Title: Fbxl2 (F-box/LRR-repeat protein 2), Mus musculus

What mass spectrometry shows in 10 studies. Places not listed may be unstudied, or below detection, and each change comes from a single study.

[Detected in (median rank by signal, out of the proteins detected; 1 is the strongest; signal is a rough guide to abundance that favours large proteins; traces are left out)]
  MIN6 cells [no. 2900 of 8300 (1 study)]
  gonadal adipose tissue [no. 2600 of 6400 (1 study)]
  mini-oocytes [no. 3100 of 6000 (1 study)]
  thalamus [no. 4200 of 8800 (1 study)]
  striatum [no. 4500 of 8300 (2 studies, 3900 to 5000)]
  hippocampus [no. 5300 of 8400 (1 study)]
  cortical neurons [no. 5700 of 8600 (1 study)]
  primary neurons [no. 6200 of 9200 (1 study)]

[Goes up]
  4F mini-oocytes (day 21) vs in vivo fully grown oocytes — oocyte-like cells (mini-oocytes) induced in culture from mouse embryonic stem cells vs fully grown oocytes collected from ovaries of mice — 2× (n=3)
  beta-cell Vps41 knockout vs floxed control — pancreatic islets of female mice — 1.7× (n=3)